# Danio rerio Uncharacterized protein LOC569993 (zgc:162944) [B0UYN4]

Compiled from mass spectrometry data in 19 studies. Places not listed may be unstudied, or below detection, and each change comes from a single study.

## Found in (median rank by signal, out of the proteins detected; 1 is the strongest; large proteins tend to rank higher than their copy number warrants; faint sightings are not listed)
- atrium: #220 of 5300 (1 study)
- PAC2 cells: #240 of 6400 (1 study)
- testis: #120 of 1100 (1 study)
- sperm: #250 of 4700 (1 study)
- ventricle: #260 of 5000 (1 study)
- liver: #290 of 3000 (2 studies, 250 to 330)
- endothelial cells: #250 of 2000 (1 study)
- tectum and habenula: #160 of 720 (1 study)
- eye: #270 of 1700 (2 studies, 190 to 340)
- embryo: #440 of 3800 (3 studies, 220 to 830)
- larval trunk: #550 of 5700 (1 study)
- heart atrium: #210 of 830 (1 study)
- heart: #250 of 1200 (1 study)
- heart ventricle: #170 of 440 (1 study)
- telencephalon: #270 of 700 (1 study)
- gastrointestinal tract: #500 of 1700 (1 study)
- larva: #970 of 6000 (1 study)
- medulla oblongata: #370 of 580 (1 study)

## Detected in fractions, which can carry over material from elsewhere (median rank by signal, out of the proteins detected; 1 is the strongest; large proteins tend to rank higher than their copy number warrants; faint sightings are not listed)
- lens, cortex: #240 of 1600 (1 study)
- lens, nucleus: #340 of 1500 (1 study)

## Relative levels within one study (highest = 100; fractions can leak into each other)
- fractions of heart ventricle: whole 100